== Proteins of cultured bovine peripheral blood mononuclear cells from vaccinated control cows (1 to 209 of 1881) ==

Mononuclear cells (lymphocytes plus monocytes) were isolated by density gradient from the blood of dairy cows that had been vaccinated against bovine viral diarrhoea with PregSure BVD without producing the alloantibodies behind bovine neonatal pancytopenia. The cells were kept unstimulated in serum-containing medium for 48 h. They were then split into cytosolic, nuclear and biotin-labelled surface fractions, and the measurements from these fractions were summed per protein.

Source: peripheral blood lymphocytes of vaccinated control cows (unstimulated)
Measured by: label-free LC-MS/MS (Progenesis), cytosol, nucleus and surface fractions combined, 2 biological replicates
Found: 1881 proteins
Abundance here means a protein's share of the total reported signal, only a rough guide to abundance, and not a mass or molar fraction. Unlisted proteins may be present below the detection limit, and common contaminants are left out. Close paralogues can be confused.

Histone H4 (H4_BOVIN): 130000 ppm; Histone H3.3 (H3-3A): 48000 ppm; Q9TUQ0_BOVIN: 20000 ppm; UniProtKB/Swiss-Prot (ACTG_BOVIN): 16000 ppm; HGNC Symbol (PTPRC): 14000 ppm; UniProtKB/Swiss-Prot (ANXA6_BOVIN): 12000 ppm; HGNC Symbol (MYH9): 11000 ppm; Annexin A2 (ANXA2): 10000 ppm; A5D984_BOVIN: 9800 ppm; EntrezGene (LCP1): 9800 ppm; Glyceraldehyde-3-phosphate dehydrogenase (GAPDH): 9300 ppm; F1N650_BOVIN: 7600 ppm; Vimentin (VIM/INA): 7400 ppm; UniProtKB/Swiss-Prot (ATPB_BOVIN): 7100 ppm; HGNC Symbol (TLN1): 6800 ppm; A6QLB3_BOVIN: 6100 ppm; F1MMU4_BOVIN: 6000 ppm; F1MB08_BOVIN: 5800 ppm; F1MLB8_BOVIN: 5500 ppm; Q2HJ65_BOVIN: 5100 ppm; A5D7E8_BOVIN: 5100 ppm; A6QNZ7_BOVIN: 5100 ppm; HGNC Symbol (IQGAP1): 5000 ppm; Profilin-1 (PFN1): 4800 ppm; F1N453_BOVIN: 4600 ppm; Q95LH5_BOVIN: 4400 ppm.
Deoxynucleoside triphosphate triphosphohydrolase SAMHD1 (SAMHD1): 4300 ppm; UniProtKB/Swiss-Prot (HSP7C_BOVIN): 4200 ppm; Tubulin alpha-1B chain (TBA1B_BOVIN): 4200 ppm; UniProtKB/Swiss-Prot (ITB2_BOVIN): 4100 ppm; Moesin (MSN): 4100 ppm; Q1RMI4_BOVIN: 3900 ppm; Elongation factor 2 (EEF2): 3900 ppm; Integrin alpha-L (ITGAL): 3800 ppm; Q2TBV8_BOVIN: 3600 ppm; UniProtKB/Swiss-Prot (COR1A_BOVIN): 3600 ppm; UniProtKB/Swiss-Prot (HS90A_BOVIN): 3300 ppm; Actin-related protein 2 (ACTR2): 3200 ppm; Ezrin (EZR): 3100 ppm; UniProtKB/Swiss-Prot (ACTN4_BOVIN): 3000 ppm; UniProtKB/Swiss-Prot (ARP3_BOVIN): 2900 ppm; EntrezGene (APEX1): 2900 ppm; E1BCJ4_BOVIN: 2800 ppm; EntrezGene (PHGDH): 2700 ppm; F1MTN1_BOVIN: 2700 ppm; UniProtKB/Swiss-Prot (F13A_BOVIN): 2600 ppm; 14-3-3 protein zeta/delta (YWHAZ): 2600 ppm; UniProtKB/Swiss-Prot (UBA1_BOVIN): 2500 ppm; Phosphoglycerate kinase 1 (PGK1): 2500 ppm; UniProtKB/Swiss-Prot (ARC1B_BOVIN): 2500 ppm; F1MUZ9_BOVIN: 2500 ppm; Cofilin-1 (CFL1/CFL2): 2400 ppm.
UniProtKB/Swiss-Prot (LDHA_BOVIN): 2200 ppm; HGNC Symbol (HMHA1): 2200 ppm; UniProtKB/Swiss-Prot (CAP1_BOVIN): 2100 ppm; Q3ZCI4_BOVIN: 2100 ppm; EntrezGene (RHAG): 2100 ppm; L-lactate dehydrogenase B chain (LDHB): 2100 ppm; Q2KHZ6_BOVIN: 2100 ppm; UniProtKB/Swiss-Prot (RS3_BOVIN): 2100 ppm; Histone H2A.V (H2AZ2): 2000 ppm; EntrezGene (DHX9): 2000 ppm; A7YW37_BOVIN: 2000 ppm; Q08DL0_BOVIN: 2000 ppm; EntrezGene (WDR1): 1900 ppm; Q9N1C2_BOVIN: 1900 ppm; A2VDN7_BOVIN: 1900 ppm; Actin-related protein 2/3 complex subunit 4 (ARPC4): 1900 ppm; Endoplasmic reticulum chaperone BiP (HSPA5): 1900 ppm; UniProtKB/Swiss-Prot (EIF3L_BOVIN): 1900 ppm; Actin-related protein 2/3 complex subunit 2 (ARPC2): 1900 ppm; Elongation factor 1-alpha 2 (EEF1A2): 1800 ppm; Adenosylhomocysteinase (AHCY): 1800 ppm; Q08DW0_BOVIN: 1800 ppm; EntrezGene (SPTAN1): 1800 ppm; HGNC Symbol (ANK1): 1700 ppm; A7Z014_BOVIN: 1700 ppm; Q0VD03_BOVIN: 1700 ppm.
EntrezGene (ITGAM): 1700 ppm; Alpha-actinin-1 (ACTN1): 1600 ppm; A5D7J6_BOVIN: 1600 ppm; Aldehyde dehydrogenase, mitochondrial (ALDH2): 1600 ppm; EntrezGene (CLTC): 1600 ppm; HGNC Symbol (SPTBN1): 1600 ppm; Endoplasmin (HSP90B1): 1500 ppm; ENSBTAP00000030521: 1500 ppm; UniProtKB/Swiss-Prot (H2B1_BOVIN): 1500 ppm; UniProtKB/Swiss-Prot (VAMP3_BOVIN): 1500 ppm; Q2NL04_BOVIN: 1400 ppm; F1MJQ1_BOVIN: 1400 ppm; UniProtKB/Swiss-Prot (RL18_BOVIN): 1400 ppm; EntrezGene (VCP): 1400 ppm; Tubulin beta-5 chain (TUBB5): 1400 ppm; HGNC Symbol (PLEC): 1400 ppm; HGNC Symbol (TCIRG1): 1400 ppm; EntrezGene (ANXA11): 1400 ppm; E1BIL5_BOVIN: 1400 ppm; Tryptophan--tRNA ligase, cytoplasmic (WARS1): 1300 ppm; F1MD19_BOVIN: 1300 ppm; UniProtKB/Swiss-Prot (GDIB_BOVIN): 1300 ppm; Q1JPA2_BOVIN: 1300 ppm; A7Z066_BOVIN: 1300 ppm; A0JN43_BOVIN: 1300 ppm; A6QLL8_BOVIN: 1300 ppm.
T-complex protein 1 subunit eta (CCT7): 1200 ppm; EntrezGene (GSN): 1200 ppm; ENSBTAP00000003261: 1200 ppm; UniProtKB/Swiss-Prot (CTL2_BOVIN): 1200 ppm; A6QNJ8_BOVIN: 1200 ppm; F1MNP5_BOVIN: 1200 ppm; UniProtKB/Swiss-Prot (RL4_BOVIN): 1200 ppm; HGNC Symbol (SNRNP200): 1200 ppm; F1MDN4_BOVIN: 1200 ppm; EntrezGene (EFTUD2): 1200 ppm; NAD(P) transhydrogenase, mitochondrial (NNT): 1100 ppm; ENSBTAP00000015297: 1100 ppm; A3KN04_BOVIN: 1100 ppm; Staphylococcal nuclease domain-containing protein 1 (SND1): 1100 ppm; Q95111_BOVIN: 1100 ppm; Peptidyl-prolyl cis-trans isomerase B (PPIB/PPIC): 1100 ppm; Splicing factor 3B subunit 3 (SF3B3): 1100 ppm; UniProtKB/Swiss-Prot (GBLP_BOVIN): 1100 ppm; UniProtKB/Swiss-Prot (PUR9_BOVIN): 1100 ppm; UniProtKB/Swiss-Prot (URP2_BOVIN): 1100 ppm; Chloride intracellular channel protein 1 (CLIC1): 1100 ppm; UniProtKB/Swiss-Prot (ITB1_BOVIN): 1100 ppm; Peroxiredoxin-1 (PRDX1): 1100 ppm; Large ribosomal subunit protein eL8 (RPL7A): 1000 ppm; Guanine nucleotide-binding protein G(t) subunit alpha-3 (GNAT3/GNAO1): 1000 ppm; Actin-related protein 2/3 complex subunit 3 (ARPC3): 1000 ppm.
UniProtKB/Swiss-Prot (COX41_BOVIN): 1000 ppm; F-actin-capping protein subunit beta (CAPZB): 1000 ppm; EntrezGene (LY75): 1000 ppm; UniProtKB/Swiss-Prot (RL5_BOVIN): 990 ppm; ENSBTAP00000001613: 990 ppm; F1MTM8_BOVIN: 980 ppm; High mobility group protein B1 (HMGB1): 950 ppm; HGNC Symbol (NOP58): 950 ppm; Small ribosomal subunit protein uS2 (RPSA): 950 ppm; F1MMR6_BOVIN: 940 ppm; Heterogeneous nuclear ribonucleoproteins A2/B1 (HNRNPA2B1): 940 ppm; UniProtKB/Swiss-Prot (CD5_BOVIN): 940 ppm; A3KMV6_BOVIN: 930 ppm; Serine--tRNA ligase, cytoplasmic (SARS1): 930 ppm; EntrezGene (TCP1): 910 ppm; HGNC Symbol (HNRNPL): 910 ppm; Ubiquitin-ribosomal protein eL40 fusion protein (UBA52): 900 ppm; A2VDL2_BOVIN: 900 ppm; A6QLX2_BOVIN: 890 ppm; UniProtKB/Swiss-Prot (HCD2_BOVIN): 880 ppm; Cytosol aminopeptidase (LAP3): 870 ppm; ENSBTAP00000021529: 850 ppm; F1MN93_BOVIN: 850 ppm; T-complex protein 1 subunit beta (CCT2): 850 ppm; HGNC Symbol (FLII): 850 ppm; EntrezGene (ILF2): 850 ppm.
EntrezGene (PARP1): 850 ppm; 14-3-3 protein epsilon (YWHAE/SFN): 840 ppm; A6QPV1_BOVIN: 830 ppm; F1N0E5_BOVIN: 830 ppm; HGNC Symbol (NUMA1): 810 ppm; Ras-related C3 botulinum toxin substrate 2 (RAC2): 810 ppm; UniProtKB/Swiss-Prot (HNRPK_BOVIN): 810 ppm; UniProtKB/Swiss-Prot (VDAC2_BOVIN): 810 ppm; HGNC Symbol (KCTD12): 800 ppm; UniProtKB/Swiss-Prot (TBA4A_BOVIN): 790 ppm; UniProtKB/Swiss-Prot (ERAP2_BOVIN): 790 ppm; UniProtKB/Swiss-Prot (S10AC_BOVIN): 790 ppm; EntrezGene (TF): 790 ppm; Q2KJE7_BOVIN: 790 ppm; UniProtKB/Swiss-Prot (RL7_BOVIN): 780 ppm; HGNC Symbol (SPTB): 780 ppm; A7Z025_BOVIN: 770 ppm; F1MND1_BOVIN: 770 ppm; EntrezGene (MVP): 760 ppm; Q58DR9_BOVIN: 760 ppm; EntrezGene (NOP56): 750 ppm; A4FV23_BOVIN: 750 ppm; HGNC Symbol (HNRNPM): 750 ppm; Stress-70 protein, mitochondrial (HSPA9): 750 ppm; ADP-ribosylation factor 1 (ARF1/ARF2/ARL4D): 740 ppm; Threonine--tRNA ligase 1, cytoplasmic (TARS1): 740 ppm.
UniProtKB/Swiss-Prot (CNDP2_BOVIN): 740 ppm; Q1RMI2_BOVIN: 730 ppm; Q3ZBX0_BOVIN: 730 ppm; Small ribosomal subunit protein uS7 (RPS5): 730 ppm; Small ribosomal subunit protein eS25 (RPS25): 730 ppm; UniProtKB/Swiss-Prot (PRDX2_BOVIN): 730 ppm; F1N4Y5_BOVIN: 730 ppm; A6QNW8_BOVIN: 720 ppm; EntrezGene (STOM): 720 ppm; ENSBTAP00000028757: 720 ppm; CYFIP-related Rac1 interactor B (CYRIB): 710 ppm; HGNC Symbol (KPNB1): 710 ppm; F1MC11_BOVIN: 710 ppm; UniProtKB/Swiss-Prot (DX39B_BOVIN): 700 ppm; A5D7D9_BOVIN: 700 ppm; HGNC Symbol (UGGT1): 700 ppm; HGNC Symbol (MECP2): 700 ppm; HGNC Symbol (TFRC): 700 ppm; F1N5H8_BOVIN: 690 ppm; HGNC Symbol (SUPT16H): 680 ppm; T-complex protein 1 subunit theta (CCT8): 680 ppm; Non-selective voltage-gated ion channel VDAC1 (VDAC1): 680 ppm; Heterochromatin protein 1-binding protein 3 (HP1BP3): 670 ppm; Isocitrate dehydrogenase [NADP], mitochondrial (IDH2): 670 ppm; A6QPZ6_BOVIN: 650 ppm; HGNC Symbol (LNPEP): 650 ppm.
EntrezGene (NPM1): 650 ppm.

Histones H4 and H3.3 lead the list, alongside leukocyte proteins such as the pan-leukocyte phosphatase PTPRC (CD45), L-plastin (LCP1), coronin-1A and the LFA-1 integrin chains ITGAL and ITB2. Actin-cytoskeleton proteins (MYH9, talin, moesin, ezrin, IQGAP1, the ARP2/3 complex) are also prominent, as expected for motile blood cells. The profile is a sum of fractions that includes a surface-protein pull-down, so it is not a plain whole-cell lysate.